## Polr1F (RNA polymerase I subunit F), Drosophila melanogaster [Q9VM72]

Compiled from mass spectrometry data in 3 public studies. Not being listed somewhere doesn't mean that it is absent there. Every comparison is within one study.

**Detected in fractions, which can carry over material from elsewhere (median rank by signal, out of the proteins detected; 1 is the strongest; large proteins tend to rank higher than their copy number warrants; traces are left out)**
  L2-4 cells, chromatin: no. 720 of 3400 (1 study)
  embryo, nucleus: no. 860 of 3600 (1 study)

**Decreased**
  dissected guts of adult female Drosophila melanogaster | P. entomophila infection (16 h) vs uninfected | 1.8x (n=5)